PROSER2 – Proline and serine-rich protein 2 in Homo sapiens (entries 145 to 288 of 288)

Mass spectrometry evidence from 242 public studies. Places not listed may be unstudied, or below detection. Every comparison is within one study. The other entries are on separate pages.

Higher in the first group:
  BRAF inhibitor-resistant vs sensitive A375 cells, in human A375 melanoma cells: 6.2-fold (n=3)
  riboflavin-deficient vs 1 µM riboflavin medium, 96 h, in human A375 melanoma cells: 1.5-fold (n=5)
  riboflavin-deficient vs 1 µM riboflavin medium, 144 h, in human A375 melanoma cells: 1.7-fold (n=5)
  NS1 G184R vs NS1 G184 virus (dsRNA-binding mutant, F103/M106 background), in human A549 cells: 1.8-fold (n=6)
  DZNep vs vehicle, SARS-CoV-2 infected, in human A549-ACE2 cells: 1.7-fold (n=4)
  EBV infection (4 days) vs uninfected, in primary B cells isolated from human peripheral blood and cultured: 3.5-fold (n=3)
  EBV infection (7 days) vs uninfected, in primary B cells isolated from human peripheral blood and cultured: 4.4-fold (n=3)
  EBV infection (14 days) vs uninfected, in primary B cells isolated from human peripheral blood and cultured: 4.3-fold (n=3)
  SARS-CoV-2 infection vs mock, both vehicle-treated, in primary normal human bronchial epithelial cells (NHBE) grown in culture: 1.5-fold (n=6)
  gefitinib-resistant HCC827/GR vs parental HCC827, in human HCC827 lung adenocarcinoma cells: 1.7-fold (n=3)
  BRG1 knockout after 8 months vs early time point, in human HCT116 colorectal cancer cells: 1.3-fold (n=2)
  CB039 (24 h) vs DMSO, in human HCT-116 colon cancer cells: 1.6-fold (n=4)
  hypoxia (1% O2, 1 week) vs normoxia (21% O2), in human HEK293 wild-type cells: 2.2-fold (n=3)
  NCGC-6782 (1 µM, 24 h) vs DMSO, in human HT-1080 cells: 3.2-fold (n=4)
  replicative senescence vs proliferative cells, in human IMR90 lung fibroblasts: 2.6-fold (n=4)
  replicative senescence vs proliferative, in human IMR90 lung fibroblasts: 2.2-fold (n=4)
  replicative senescence vs proliferative, both treated with 8 uM Bortezomib for 4 h, in human IMR90 lung fibroblasts: 1.8-fold (n=4)
  induced hepatocytes vs iPSCs, both control, in induced hepatocytes differentiated from human iPSCs in culture vs human induced pluripotent stem cells: quantified only in iHep control (n=5)
  day 4 of differentiation vs day 0 iPSCs, in human Ff-I01 iPSCs differentiated into hepatocyte-like cells in 2D culture: 3.1-fold (n=2)
  day 11 of differentiation vs day 0 iPSCs, in human Ff-I01 iPSCs differentiated into hepatocyte-like cells in 2D culture: 2-fold (n=3)
  day 13 of differentiation vs day 0 iPSCs, in human Ff-I01 iPSCs differentiated into hepatocyte-like cells in 2D culture: 2.8-fold (n=3)
  day 17 of differentiation vs day 0 iPSCs, in human Ff-I01 iPSCs differentiated into hepatocyte-like cells in 2D culture: 3.2-fold (n=2)
  day 21 of differentiation vs day 0 iPSCs, in human Ff-I01 iPSCs differentiated into hepatocyte-like cells in 2D culture: 6.2-fold (n=3)
  chronic BRAF-inhibitor resistant vs parental, both DMSO-treated, in human K029A melanoma cells: 1.8-fold (n=3)
  imatinib-resistant ImR vs parental K562, both drug-free, in human K562 chronic myeloid leukemia cells and their imatinib-resistant derivative ImR: 1.4-fold (n=4)
  MALAT1 knockdown vs negative control, in human LM3 hepatocellular carcinoma cells: 2.1-fold (n=3)
  10 nM R1881 vs ethanol vehicle, in human LNCaP cells grown in charcoal-stripped serum medium: 2-fold (n=3)
  tamoxifen-resistant (TAMR) vs parental, both serum-starved and unstimulated, in human MCF7 breast cancer cells: 4.5-fold (n=3)
  tamoxifen-resistant (TAMR) cells with 4-hydroxytamoxifen vs parental cells in normal medium, in human MCF7 breast cancer cells: 3.7-fold (n=3)
  hydroxychloroquine vs water control, in human MIA PaCa-2 pancreatic cancer cells: quantified only in HCQ (n=3)
  EZH2 inhibitor vs DMSO, in human OCI-Ly8 diffuse large B cell lymphoma cells: 1.8-fold (n=4)
  RMC-7977 (168 h) vs DMSO, in human PANC-1 pancreatic cancer cells: 1.8-fold (n=3)
  long-term zinc treatment vs untreated, in human PC-3 prostate cancer cells: 2-fold (n=3)
  12 h after enzymatic dissociation vs undissociated monolayer, in human induced pluripotent stem cell-derived retinal pigment epithelium monolayers: 2-fold (n=3)
  48 h after enzymatic dissociation vs undissociated monolayer, in human induced pluripotent stem cell-derived retinal pigment epithelium monolayers: 1.5-fold (n=3)

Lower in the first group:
  6 Gy irradiation (48 h) vs untreated, in PBRM1 knockout cells, in human 1BR3-hTERT immortalized fibroblasts: 2.4-fold (n=2)
  22Rv1 prostate cancer cells vs benign RWPE-1 cells, both in MEM, in human 22Rv1 prostate cancer cells vs human RWPE-1 benign prostate epithelial cells: 3.9-fold (n=3)
  vemurafenib (24 h) vs untreated, in human A375 melanoma cells: 1.6-fold (n=3)
  gefitinib (48 h) vs untreated, both with control siRNA, in human A431 epidermoid carcinoma cells: 1.4-fold (n=3)
  cortical organoids (IDMA medium) vs undifferentiated iPSCs, in 10-week cortical organoids differentiated from human induced pluripotent stem cells vs human induced pluripotent stem cells (UCLiOO017-A-1 line): quantified only in iPSC (n=3)
  cysteine vs untreated, in human cultured cells: 1.9-fold (n=3)
  embryoid body differentiation vs undifferentiated stem cells, in embryoid bodies differentiated from human H9 embryonic stem cells vs human H9 embryonic stem cells: 1.3-fold (n=3)
  polychromatophilic stage vs late basophilic stage, in FACS-sorted erythroid cells from in vitro differentiation of human CD34+ hematopoietic stem and progenitor cells: 5.8-fold (n=4)
  chronic heat stress 39 °C for 4 days vs 37 °C, Hsp90β knockout, in human HEK293T cells: 1.7-fold (n=3)
  diclofenac plus interleukin-6 vs interleukin-6 alone, in human HepG2 hepatoma cells: 1.7-fold (n=3)
  diclofenac vs DMSO vehicle, in human HepG2 hepatoma cells: 1.8-fold (n=3)
  RSL3 vs vehicle (DMSO), in human HT-1080 fibrosarcoma cells: 1.6-fold (n=3)
  pitavastatin (24 h) vs DMSO, in BRAF-inhibitor resistant cells, in human K029A melanoma cells: 1.3-fold (n=3)
  differentiation day 1 (24 h) vs proliferating myoblasts (day -1), in immortalized human KM155C25 skeletal muscle satellite cells: 1.5-fold (n=3)
  differentiation day 2 (48 h) vs proliferating myoblasts (day -1), in immortalized human KM155C25 skeletal muscle satellite cells: 2.1-fold (n=3)
  differentiation day 3 (72 h) vs proliferating myoblasts (day -1), in immortalized human KM155C25 skeletal muscle satellite cells: 2.3-fold (n=3)
  differentiation day 4 (96 h) vs proliferating myoblasts (day -1), in immortalized human KM155C25 skeletal muscle satellite cells: 2.1-fold (n=3)
  lymphocyte-rich hepatocellular carcinoma vs adjacent normal tissue, in formalin-fixed paraffin-embedded liver tissue from patients with hepatocellular carcinoma: 1.6-fold (n=13)
  LNCaP prostate cancer cells vs benign RWPE-1 cells, both in MEM, in human LNCaP prostate cancer cells vs human RWPE-1 benign prostate epithelial cells: 2.3-fold (n=3)
  large cell neuroendocrine carcinoma vs adenocarcinoma, in early-stage non-small cell lung cancer tumours: 1.4-fold (n=10)
  STARD7 shRNA knockdown vs control shRNA, in human MCF7 breast cancer cells: 1.6-fold (n=3)
  radioresistant vs parental (radiosensitive), in human MDA-MB-231 triple-negative breast cancer cells: 1.8-fold (n=3)
  5 uM brequinar (24 h) vs DMSO, in human PaTu-8988T pancreatic cancer cells: 1.6-fold (n=3)
  PC3 prostate cancer cells vs benign RWPE-1 cells, both in MEM, in human PC3 prostate cancer cells vs human RWPE-1 benign prostate epithelial cells: 2.3-fold (n=3)
  diclofenac (6 h) vs untreated, in primary human hepatocytes in culture: 1.6-fold (n=3)

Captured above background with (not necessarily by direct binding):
  anti-Protrudin immunoprecipitation vs no-antibody control, in immunoprecipitates from DSP-crosslinked human HCT116 cells: quantified only in Protrudin IP (n=3)
  PARP10 pull-down vs control pull-down, in His-PARP10 pull-downs from human HCT116 cell lysate: quantified only in PARP10 (n=4)
  TurboID-TTC5 pull-down vs untagged cells, both DMSO, in streptavidin pull-downs of biotinylated proteins from human Flp-In T-REx HEK293 cells: 2.2-fold (n=2)
  AS25 monobody pull-down vs HA4 Y87A control monobody pull-down, in streptavidin pull-downs with biotinylated monobodies from human K562 cell lysate: quantified only in AS25 (n=3)
  TRF2 ChIP vs IgG ChIP, in anti-telomere-factor ChIP pull-downs of crosslinked chromatin from human U2OS cells: quantified only in TRF2 ChIP (n=4)
  TRF2 ChIP vs IgG ChIP, in anti-TRF2 ChIP from crosslinked human U2OS cells vs anti-IgG ChIP from crosslinked human U2OS cells: quantified only in TRF2 ChIP (n=4)

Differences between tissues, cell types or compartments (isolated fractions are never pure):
  HCT116 vs HCT15 cells, both with BSA vehicle, in Homo sapiens: 2.7-fold lower (n=6)
  HepG2 cells vs PH5CH hepatocytes, in Homo sapiens: 2.9-fold lower (n=3)
  HLE cells vs PH5CH hepatocytes, in Homo sapiens: 5.1-fold lower (n=3)
  HT-29 cells vs iPSCs, in Homo sapiens: 1.6-fold higher (n=3)

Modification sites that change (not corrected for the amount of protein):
  S166 phosphorylation (Q86WR7): CRP-XL (10 µg/ml, 5 min) vs resting, in washed blood platelets from healthy adult volunteers: 5.1-fold lower (n=5)
  S166 phosphorylation (Q86WR7): 10% serum (10 min) vs untreated, in human cardiac myocytes (HCM) in culture: 3.1-fold lower (n=4)
  S179 phosphorylation (Q86WR7): CT45 siRNA vs control siRNA, untreated, in human 59M ovarian cancer cells: 2.3-fold lower (n=4)
  S179 phosphorylation (Q86WR7): CRP-XL (10 µg/ml, 5 min) vs resting, in washed blood platelets from healthy adult volunteers: 1.4-fold lower (n=5)
  S179 phosphorylation (Q86WR7): tamoxifen-resistant (TAMR) vs parental, both serum-starved and unstimulated, in human MCF7 breast cancer cells: 5.1-fold higher (n=3)
  S179 phosphorylation (Q86WR7): MRTX1257 (24 h) vs DMSO, in human MIA PaCa-2 pancreatic cancer cells: 1.4-fold higher (n=4)
  S179 phosphorylation (Q86WR7): differentiated adipocytes (solvent) vs preadipocytes, in differentiated human SGBS adipocytes at day 12 vs human SGBS preadipocytes: 11-fold higher (n=4)
  S18 phosphorylation (Q86WR7): CRP-XL (10 µg/ml, 5 min) vs resting, in washed blood platelets from healthy adult volunteers: 1.6-fold lower (n=5)
  S18 phosphorylation (Q86WR7): 10% serum (10 min) vs untreated, in human DLD-1 cells: 5.4-fold lower (n=4)
  S18 phosphorylation (Q86WR7): 10% serum (10 min) vs untreated, in human HaCaT cells: 4.3-fold lower (n=4)
  S18 phosphorylation (Q86WR7): brigatinib (2.5 µM, 24 h) vs untreated, in human OVCAR-8 ovarian cancer cells: 1.5-fold lower (n=3)
  S212 phosphorylation (Q86WR7): RICTOR shRNA vs scrambled shRNA, both not irradiated, in human ACHN kidney cancer cells with RICTOR shRNA vs human ACHN kidney cancer cells with scrambled shRNA: 5.7-fold higher (n=4)
  S212 phosphorylation (Q86WR7): 30 min anti-IgM stimulation vs unstimulated, both with DMSO solvent, in human BL-2 Burkitt lymphoma cells: 1.7-fold higher (n=2)
  S212 phosphorylation (Q86WR7): CRP-XL (10 µg/ml, 5 min) vs resting, in washed blood platelets from healthy adult volunteers: 2.9-fold higher (n=5)
  S212 phosphorylation (Q86WR7): 10% serum (10 min) vs untreated, in human BT-474 cells: 2.8-fold higher (n=4)
  S212 phosphorylation (Q86WR7): 10% serum (10 min) vs untreated, in human cardiac myocytes (HCM) in culture: 1.9-fold higher (n=4)
  S212 phosphorylation (Q86WR7): 10% serum (10 min) vs untreated, in human DLD-1 cells: 3.8-fold higher (n=4)
  S212 phosphorylation (Q86WR7): 10% serum (10 min) vs untreated, in human HaCaT cells: 4.2-fold higher (n=4)
  S212 phosphorylation (Q86WR7): 10% serum (10 min) vs untreated, in human HepG2 cells: 2-fold higher (n=4)
  S212 phosphorylation (Q86WR7): 10% serum (10 min) vs untreated, in human MIA PaCa-2 cells: 1.6-fold higher (n=4)
  S212 phosphorylation (Q86WR7): cisplatin for 24 h vs untreated, V5 control cells, in human OVCAR5 ovarian cancer cells: 1.6-fold higher (n=4)
  S212 phosphorylation (Q86WR7): cisplatin for 24 h vs untreated, V5-CT45 cells, in human OVCAR5 ovarian cancer cells: 2.5-fold higher (n=4)
  S212 phosphorylation (Q86WR7): brigatinib (2.5 µM, 1 h) vs untreated, in human OVCAR-8 ovarian cancer cells: 1.6-fold lower (n=3)
  S212 phosphorylation (Q86WR7): brigatinib (2.5 µM, 24 h) vs untreated, in human OVCAR-8 ovarian cancer cells: 2-fold lower (n=3)
  S212 phosphorylation (Q86WR7): LB-100 (4 µM, 12 h) vs untreated, in human SW-480 colorectal adenocarcinoma cells: 1.9-fold higher (n=4)
  S215 phosphorylation (Q86WR7): SARS-CoV-2 infection (24 h) vs mock, in human A549-ACE2 cells: 1.8-fold higher (n=3)
  S215 phosphorylation (Q86WR7): CRP-XL (10 µg/ml, 5 min) vs resting, in washed blood platelets from healthy adult volunteers: 4-fold higher (n=5)
  S215 phosphorylation (Q86WR7): 10% serum (10 min) vs untreated, in human BT-474 cells: 1.6-fold higher (n=4)
  S215 phosphorylation (Q86WR7): 10% serum (10 min) vs untreated, in human cardiac myocytes (HCM) in culture: 2-fold higher (n=4)
  S215 phosphorylation (Q86WR7): bFGF (50 ng/ml, 5 min) vs PBS, both with Prostetin pretreatment, in human D425 medulloblastoma cells: 1.3-fold higher (n=3)
  S215 phosphorylation (Q86WR7): 10% serum (10 min) vs untreated, in human DLD-1 cells: 1.6-fold higher (n=4)
  S215 phosphorylation (Q86WR7): 10% serum (10 min) vs untreated, in human HaCaT cells: 2.1-fold higher (n=4)
  S215 phosphorylation (Q86WR7): Salmonella infection (2 h) vs uninfected, in human HCT116 cells: 2.1-fold lower (n=3)
  S215 phosphorylation (Q86WR7): 10% serum (10 min) vs untreated, in human HepG2 cells: 2.2-fold higher (n=4)
  S215 phosphorylation (Q86WR7): 10% serum (10 min) vs untreated, in human MIA PaCa-2 cells: 1.9-fold higher (n=4)
  S215 phosphorylation (Q86WR7): cisplatin for 24 h vs untreated, V5-CT45 cells, in human OVCAR5 ovarian cancer cells: 1.6-fold higher (n=4)
  S215 phosphorylation (Q86WR7): brigatinib (2.5 µM, 24 h) vs untreated, in human OVCAR-8 ovarian cancer cells: 2.5-fold lower (n=3)
  S27 phosphorylation (Q86WR7): 10% serum (10 min) vs untreated, in human HaCaT cells: 4.3-fold higher (n=4)
  S31 phosphorylation (Q86WR7): cisplatin for 24 h vs untreated, V5-CT45 cells, in human OVCAR5 ovarian cancer cells: 1.9-fold lower (n=4)
  S311 phosphorylation (Q86WR7): Salmonella infection (30 min) vs uninfected, in human HCT116 cells: 1.6-fold lower (n=3)
  S312 phosphorylation (Q86WR7): Salmonella infection (30 min) vs uninfected, in human HCT116 cells: 1.7-fold lower (n=3)
  S312 phosphorylation (Q86WR7): calcium ionophore-derived EVs (30 min) vs PBS, in human HMEC-1 microvascular endothelial cells: 1.8-fold lower (n=3)
  S312 phosphorylation (Q86WR7): tamoxifen-resistant (TAMR) vs parental, both serum-starved and unstimulated, in human MCF7 breast cancer cells: 6.3-fold higher (n=3)
  S34 phosphorylation (Q86WR7): brigatinib (2.5 µM, 1 h) vs untreated, in human OVCAR-8 ovarian cancer cells: 2.4-fold lower (n=3)
  S34 phosphorylation (Q86WR7): brigatinib (2.5 µM, 24 h) vs untreated, in human OVCAR-8 ovarian cancer cells: 5.1-fold lower (n=3)
  S382 phosphorylation (Q86WR7): 10% serum (10 min) vs untreated, in human DLD-1 cells: 2.4-fold lower (n=4)
  S400 phosphorylation (Q86WR7): 10% serum (10 min) vs untreated, in human BT-474 cells: 2.6-fold lower (n=4)
  S400 phosphorylation (Q86WR7): 10% serum (10 min) vs untreated, in human DLD-1 cells: 2.7-fold lower (n=4)
  S400 phosphorylation (Q86WR7): 10% serum (10 min) vs untreated, in human HaCaT cells: 1.9-fold lower (n=4)
  S41 phosphorylation (Q86WR7): cisplatin for 24 h vs untreated, V5-CT45 cells, in human OVCAR5 ovarian cancer cells: 2.5-fold higher (n=4)
  S43 phosphorylation (Q86WR7): 30 min anti-IgM stimulation vs unstimulated, both with DMSO solvent, in human BL-2 Burkitt lymphoma cells: 1.7-fold higher (n=2)
  S43 phosphorylation (Q86WR7): CRP-XL (10 µg/ml, 5 min) vs resting, in washed blood platelets from healthy adult volunteers: 2.8-fold higher (n=5)
  S43 phosphorylation (Q86WR7): 10% serum (10 min) vs untreated, in human cardiac myocytes (HCM) in culture: 5.4-fold lower (n=4)
  S43 phosphorylation (Q86WR7): 10% serum (10 min) vs untreated, in human DLD-1 cells: 2.1-fold higher (n=4)
  S43 phosphorylation (Q86WR7): MRTX1257 (24 h) vs DMSO, in human NCI-H358 lung cancer cells: 1.9-fold lower (n=4)
  S43 phosphorylation (Q86WR7): MRTX1257 (72 h) vs DMSO, in human NCI-H358 lung cancer cells: 1.7-fold lower (n=4)
  S43 phosphorylation (Q86WR7): 10% serum (10 min) vs untreated, in human HaCaT cells: 1.9-fold higher (n=4)
  S43 phosphorylation (Q86WR7): 10% serum (10 min) vs untreated, in human HepG2 cells: 1.5-fold higher (n=4)
  S43 phosphorylation (Q86WR7): cisplatin for 24 h vs untreated, V5-CT45 cells, in human OVCAR5 ovarian cancer cells: 1.6-fold higher (n=4)
  S43 phosphorylation (Q86WR7): brigatinib (2.5 µM, 24 h) vs untreated, in human OVCAR-8 ovarian cancer cells: 4.7-fold lower (n=3)
  S43 phosphorylation (Q86WR7): copanlisib plus subasumstat (24 h) vs vehicle control (24 h), in human pancreatic ductal adenocarcinoma cells: 1.6-fold lower (n=3)
  S43 phosphorylation (Q86WR7): DYRK1B-SFB overexpression (doxycycline, 36 h) vs DYRK1B control line, in human RPE1 epithelial cells: 1.9-fold higher (n=2)
  S43 phosphorylation (Q86WR7): differentiated adipocytes (solvent) vs preadipocytes, in differentiated human SGBS adipocytes at day 12 vs human SGBS preadipocytes: 3.4-fold higher (n=4)
  S43 phosphorylation (Q86WR7): 4 days vs 0 min of differentiation, in human pluripotent stem cells differentiating into cerebral organoids: 1.6-fold lower (n=4)
  S43 phosphorylation (Q86WR7): MRTX1257 (24 h) vs DMSO, in human SW837 colorectal cancer cells: 1.4-fold lower (n=4)
  S43 phosphorylation (Q86WR7): hypoxia and glucose deprivation vs normoxia and glucose-replete, in human T24 bladder cancer cells: 2.1-fold lower (n=3)
  S8 phosphorylation (Q86WR7): 10% serum (10 min) vs untreated, in human HaCaT cells: 11-fold higher (n=4)
  T146 phosphorylation (Q86WR7): CRP-XL (10 µg/ml, 5 min) vs resting, in washed blood platelets from healthy adult volunteers: 3.4-fold lower (n=5)
  T214 phosphorylation (Q86WR7): brigatinib (2.5 µM, 24 h) vs untreated, in human OVCAR-8 ovarian cancer cells: 2.5-fold lower (n=3)
  T45 phosphorylation (Q86WR7): hypoxia and glucose deprivation vs normoxia and glucose-replete, in human 5637 bladder cancer cells: 3.3-fold higher (n=3)
  T45 phosphorylation (Q86WR7): 10% serum (10 min) vs untreated, in human BT-474 cells: 1.7-fold lower (n=4)
  T45 phosphorylation (Q86WR7): 10% serum (10 min) vs untreated, in human DLD-1 cells: 59-fold lower (n=4)
  T45 phosphorylation (Q86WR7): 10% serum (10 min) vs untreated, in human HaCaT cells: 2-fold higher (n=4)
  T45 phosphorylation (Q86WR7): hypoxia and glucose deprivation vs normoxia and glucose-replete, in human T24 bladder cancer cells: 9.6-fold higher (n=3)